## Homo sapiens Zinc finger protein basonuclin-2 (BNC2) [Q6ZN30]

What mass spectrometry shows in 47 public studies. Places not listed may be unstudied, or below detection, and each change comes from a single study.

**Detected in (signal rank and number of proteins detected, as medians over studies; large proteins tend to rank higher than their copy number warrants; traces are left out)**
- bile | rank 240 of 2000 (2 studies, 170 to 310)
- blastocyst | rank 990 of 5800 (1 study)
- ovarian tumor | rank 1400 of 8900 (1 study)
- pancreas | rank 1400 of 6200 (1 study)
- 2-cell embryo | rank 1600 of 6100 (1 study)
- iPSC-derived retinal pigment epithelium | rank 1800 of 7600 (1 study)
- germinal vesicle oocytes | rank 1800 of 6000 (1 study)
- ovarian carcinoma | rank 2300 of 4400 (1 study)
- MEL202 R625G-DEG cells | rank 3100 of 7900 (1 study)
- mesenchymal stem cells | rank 2900 of 6800 (1 study)
- colorectal tumor | rank 3800 of 10000 (1 study)
- embryoid bodies | rank 5100 of 9500 (1 study)
- BT-549 cells | rank 4500 of 7200 (2 studies, 4100 to 4800)
- ARPE-19 cells | rank 4800 of 8300 (1 study)
- IMR-90 cells | rank 4600 of 7500 (1 study)
- renal proximal tubular epithelial cells (Homo sapiens with BK polyomavirus) | rank 4300 of 6400 (1 study)
- iPSC-derived astrocytes (Homo sapiens with JC polyomavirus) | rank 4800 of 7600 (1 study)
- renal proximal tubular epithelial cells | rank 4400 of 6400 (1 study)
- TIG-3 cells | rank 4500 of 6700 (1 study)
- cultured cancer cells | rank 5100 of 8300 (1 study)
- valve interstitial cells | rank 5000 of 7600 (1 study)
- induced pluripotent stem cells | rank 5700 of 9600 (2 studies, 5500 to 6000)

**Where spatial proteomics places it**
- nucleus | NCI-H1975 cells, NCI-H2009 cells
- nucleus, including speckles | U251 cells

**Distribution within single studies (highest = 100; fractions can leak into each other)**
- skin cancer cell lines 100, autonomic ganglia cancer cell lines 39
- BT-549 cells 100, HCC1954 cells 37, HCC1937 cells 35, HCC1569 cells 32, down to LCC2 cells 20
- MDA-MB-157 cells 100, CAL-51 cells 94, HCC38 cells 44, SUM149PT cells 34, down to HCC1419 cells 13
- 697 cells 100, ALL-PO cells 86, KARPAS-45 cells 68, CCRF-SB cells 52, down to BE-13 cells 9
- fractions of blood plasma: extracellular vesicles 100, depleted of abundant proteins 56

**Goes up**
- MG132 (from 2 h after infection) vs no MG132, in vaccinia virus infection at 12 h [human HFFF-TERT fibroblasts]: 1.8× (n=3)
- DMAG-17 (3 days) vs untreated [proliferative early-passage human IMR90 lung fibroblasts]: 1.7× (n=3)
- pitavastatin plus GGPP vs pitavastatin alone, in BRAF-inhibitor resistant cells [human K029A melanoma cells]: 1.5× (n=3)
- temozolomide for 6 days vs untreated [human U251 glioblastoma cells under continuous temozolomide treatment]: 2.1× (n=5)

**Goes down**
- riboflavin-deficient vs 1 µM riboflavin medium, 144 h [human A375 melanoma cells]: 3.2× (n=5)
- embryoid bodies vs iPSCs [embryoid bodies differentiated from human hi12 iPSCs vs human hi12 induced pluripotent stem cells]: 1.5× (n=3)
- embryoid body differentiation vs undifferentiated stem cells [embryoid bodies differentiated from human H9 embryonic stem cells vs human H9 embryonic stem cells]: 1.6× (n=3)
- hypoxia (1% O2, 1 week) vs normoxia (21% O2) [human HEK293 wild-type cells]: quantified only in Normoxia (n=3)
- replicative senescent vs proliferative [NP-40-insoluble fraction of human IMR90 lung fibroblasts]: 1.6× (n=4)
- replicative senescent vs proliferative, both ATP-supplemented [NP-40-insoluble fraction of human IMR90 lung fibroblasts]: 1.9× (n=4)
- replicative senescent vs proliferative [total lysate of human IMR90 lung fibroblasts]: 1.6× (n=4)
- Inflachromene (5 days) vs untreated [proliferative early-passage human IMR90 lung fibroblasts]: 2.4× (n=3)
- hydrogen peroxide (2 h, lysed 24 h later) vs untreated [proliferative early-passage human IMR90 lung fibroblasts]: 2.8× (n=3)
- replicative senescence vs proliferative cells [human IMR90 lung fibroblasts]: 1.7× (n=4)
- replicative senescence vs proliferative [human IMR90 lung fibroblasts]: 1.6× (n=4)
- day 14 of neuronal induction vs undifferentiated iPSCs [human iPSC-derived cells carrying doxycycline-inducible NGN2, cultured feeder-free]: 5× (n=3)
- pitavastatin (24 h) vs DMSO, in BRAF-inhibitor resistant cells [human K029A melanoma cells]: 1.5× (n=3)
- chronic BRAF-inhibitor resistant vs parental, both DMSO-treated [human K029A melanoma cells]: 1.5× (n=3)
- large cell neuroendocrine carcinoma vs adenocarcinoma [early-stage non-small cell lung cancer tumours]: 1.3× (n=10)
- doxycycline-induced CDS2 knockout vs DMSO vehicle [human OMM2.5 uveal melanoma cells expressing Cas9 with a doxycycline-inducible CDS2 sgRNA]: 1.4× (n=3)

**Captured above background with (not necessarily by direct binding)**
- 3xFLAG-AMBRA1 pull-down vs 3xFLAG alone [anti-FLAG pull-downs from human BT-12 atypical teratoid rhabdoid tumor cells]: 2.2× (n=5)
- RING1B pull-down vs IgG control, quiescent cells [anti-RING1B pull-downs from human fibroblasts vs anti-IgG pull-downs from human fibroblasts]: quantified only in Quiescent RING1B (n=3)
- CCDC88A-ALK pull-down vs empty vector pull-down [affinity purifications from immortalized normal human astrocytes]: 2.3× (n=3)
- IRF9-TurboID vs TurboID-GFP, both with IFN-α2 for 20 min [streptavidin pull-downs of biotinylated proteins from human MRC-5/hTERT lung fibroblasts expressing TurboID fusions]: quantified only in IRF9 20 min (n=3)
- IRF9-TurboID vs TurboID-GFP, both with IFN-α2 for 120 min [streptavidin pull-downs of biotinylated proteins from human MRC-5/hTERT lung fibroblasts expressing TurboID fusions]: quantified only in IRF9 120 min (n=3)
- TurboID-TRIM52 pull-down vs TurboID-EGFP pull-down, both untreated [streptavidin pull-downs of biotinylated proteins from human RKO cells expressing TurboID-TRIM52 vs streptavidin pull-downs of biotinylated proteins from human RKO cells expressing TurboID-EGFP]: 34× (n=3)
- TurboID-TRIM52 pull-down vs TurboID-EGFP pull-down, both with epoxomicin [streptavidin pull-downs of biotinylated proteins from human RKO cells expressing TurboID-TRIM52 vs streptavidin pull-downs of biotinylated proteins from human RKO cells expressing TurboID-EGFP]: 5.8× (n=3)
- anti-SUMO2/3 IP vs control IgG IP, in wild-type cells [immunoprecipitates from human U2OS cells]: quantified only in WT SUMO2/3 IP (n=3)
- anti-SUMO2/3 IP vs control IgG IP, in SENP3 knockout cells [immunoprecipitates from human U2OS cells]: quantified only in KO SUMO2/3 IP (n=3)
- TurboID-MAFG proximity labeling vs TurboID-NLS control [streptavidin pull-downs of biotinylated proteins from human WM164 melanoma cells expressing TurboID]: 2.4× (n=3)

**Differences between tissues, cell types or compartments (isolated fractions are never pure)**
- extracellular vesicle fraction vs soluble factor fraction [serum-free conditioned medium of human MRC5 lung fibroblasts]: 4.2× lower (n=5)

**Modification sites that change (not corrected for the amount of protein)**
- S403 phosphorylation (Q6ZN30): USP7 inhibitor (2 h) vs untreated [human retinal pigment epithelial cells]: 1.6× lower (n=3)
- S403 phosphorylation (Q6ZN30): USP7 inhibitor (4 h) vs untreated [human retinal pigment epithelial cells]: 1.9× lower (n=2)
- S403 phosphorylation (Q6ZN30): okadaic acid vs untreated [human retinal pigment epithelial cells]: 1.3× lower (n=3)
- S403 phosphorylation (Q6ZN30): kinase-dead DYRK1A(K188R)-SFB vs wild-type DYRK1A-SFB overexpression [human RPE-1 retinal pigment epithelial cells]: 1.8× lower (n=4)
- S403 phosphorylation (Q6ZN30): 4 days vs 0 min of differentiation [human pluripotent stem cells differentiating into cerebral organoids]: 1.7× lower (n=4)
- S403 phosphorylation (Q6ZN30): 8 days vs 0 min of differentiation [human pluripotent stem cells differentiating into cerebral organoids]: 1.8× lower (n=4)
- S515 phosphorylation (Q6ZN30): 10% serum (10 min) vs untreated [human cardiac myocytes (HCM) in culture]: 3.6× lower (n=4)
- S515 phosphorylation (Q6ZN30): USP7 inhibitor (2 h) vs untreated [human retinal pigment epithelial cells]: 1.8× higher (n=3)
- S515 phosphorylation (Q6ZN30): USP7 inhibitor (4 h) vs untreated [human retinal pigment epithelial cells]: 3.2× higher (n=2)
- S737 phosphorylation (Q6ZN30): 4 days vs 0 min of differentiation [human pluripotent stem cells differentiating into cerebral organoids]: 1.9× lower (n=4)
- S737 phosphorylation (Q6ZN30): 8 days vs 0 min of differentiation [human pluripotent stem cells differentiating into cerebral organoids]: 1.7× lower (n=4)
- S828 phosphorylation (Q6ZN30): 10% serum (10 min) vs untreated [human ML-1 cells]: 6.1× lower (n=4)
- S829 phosphorylation (Q6ZN30): 10% serum (10 min) vs untreated [human cardiac myocytes (HCM) in culture]: 2.1× higher (n=4)
- S904 phosphorylation (Q6ZN30): DYRK1A(WT)-SFB overexpression vs parental [human RPE-1 retinal pigment epithelial cells]: 1.5× lower (n=4)
- T381 phosphorylation (Q6ZN30): 1 day vs 0 min of differentiation [human pluripotent stem cells differentiating into cerebral organoids]: 2.8× lower (n=4)
- T381 phosphorylation (Q6ZN30): 4 days vs 0 min of differentiation [human pluripotent stem cells differentiating into cerebral organoids]: 4.8× lower (n=4)
- T381 phosphorylation (Q6ZN30): 8 days vs 0 min of differentiation [human pluripotent stem cells differentiating into cerebral organoids]: 5.4× lower (n=4)
- T519 phosphorylation (Q6ZN30): 10% serum (10 min) vs untreated [human cardiac myocytes (HCM) in culture]: 1.7× lower (n=4)
- T519 phosphorylation (Q6ZN30): USP7 inhibitor (2 h) vs untreated [human retinal pigment epithelial cells]: 1.5× higher (n=3)
- T519 phosphorylation (Q6ZN30): USP7 inhibitor (4 h) vs untreated [human retinal pigment epithelial cells]: 2× higher (n=2)
- T519 phosphorylation (Q6ZN30): 1 day vs 0 min of differentiation [human pluripotent stem cells differentiating into cerebral organoids]: 1.8× lower (n=4)
- T519 phosphorylation (Q6ZN30): 4 days vs 0 min of differentiation [human pluripotent stem cells differentiating into cerebral organoids]: 3.2× lower (n=4)
- T519 phosphorylation (Q6ZN30): 8 days vs 0 min of differentiation [human pluripotent stem cells differentiating into cerebral organoids]: 2.7× lower (n=4)
- T7 phosphorylation (Q6ZN30): DYRK1A(WT)-SFB overexpression vs parental [human RPE-1 retinal pigment epithelial cells]: 1.7× higher (n=4)
- T7 phosphorylation (Q6ZN30): kinase-dead DYRK1A(K188R)-SFB vs wild-type DYRK1A-SFB overexpression [human RPE-1 retinal pigment epithelial cells]: 2.1× lower (n=4)